Title: P0686E09.32-2 (Os01g0617900 protein), Oryza sativa [Q5ZDI6]

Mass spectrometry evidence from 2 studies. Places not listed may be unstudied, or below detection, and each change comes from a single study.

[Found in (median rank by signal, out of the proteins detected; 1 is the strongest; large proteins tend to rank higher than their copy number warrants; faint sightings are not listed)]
shoot; rank 1200 of 4300 (1 study)
shoot (Oryza sativa with Rhizoctonia solani); rank 1300 of 4300 (1 study)
seedling; rank 1600 of 4200 (1 study)